Title: Os03g0332400 hydroxyacylglutathione hydrolase in Oryza sativa

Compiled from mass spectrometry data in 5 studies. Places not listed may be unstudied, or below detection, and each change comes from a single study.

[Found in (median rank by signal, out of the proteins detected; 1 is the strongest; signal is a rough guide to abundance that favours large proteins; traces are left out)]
  cultured cells: rank 320 of 1900 (1 study)
  seed: rank 680 of 6000 (1 study)
  seedling: rank 790 of 4200 (1 study)
  leaf: rank 1200 of 7800 (3 studies, 600 to 1600)